**Cupriavidus metallidurans rpsN (Small ribosomal subunit protein uS14) [Q1LI50]**

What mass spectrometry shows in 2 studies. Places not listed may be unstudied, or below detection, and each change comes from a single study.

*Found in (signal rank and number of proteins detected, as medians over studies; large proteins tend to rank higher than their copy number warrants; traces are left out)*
- cultured cells — rank 830 of 1900 (2 studies, 700 to 960)

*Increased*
- Cupriavidus metallidurans CH34 cells in mineral water | copper ions (3 days) vs untreated | 5.3x (n=3)
- Cupriavidus metallidurans CH34 cells in mineral water | copper ions (4 days) vs untreated | 4.1x (n=3)